# Structural maintenance of chromosomes protein 3 (psm3), Schizosaccharomyces pombe

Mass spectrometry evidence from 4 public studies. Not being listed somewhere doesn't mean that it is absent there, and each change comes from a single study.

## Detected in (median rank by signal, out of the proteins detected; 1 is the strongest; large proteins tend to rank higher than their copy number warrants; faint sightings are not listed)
- cultured cells; no. 1100 of 2400 (3 studies, 1000 to 1300)

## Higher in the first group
- thiamine (3 h, slp1 repression) vs no thiamine (3 h), in fission yeast p41-nmt1:slp1 cells grown in EMM: 3.1× (n=4)
- thiamine (4 h, slp1 repression) vs 0 h, in fission yeast p41-nmt1:slp1 cells grown in EMM: 4× (n=4)
- thiamine (5 h, slp1 repression) vs 0 h, in fission yeast p41-nmt1:slp1 cells grown in EMM: 4.4× (n=4)
- thiamine (6 h, slp1 repression) vs 0 h, in fission yeast p41-nmt1:slp1 cells grown in EMM: 4.7× (n=4)

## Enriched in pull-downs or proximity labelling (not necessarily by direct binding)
- GFP-CENP-A (Cnp1) pull-down vs untagged control, in anti-GFP pull-downs of MNase-solubilized chromatin from fission yeast cells: 7.8× (n=4)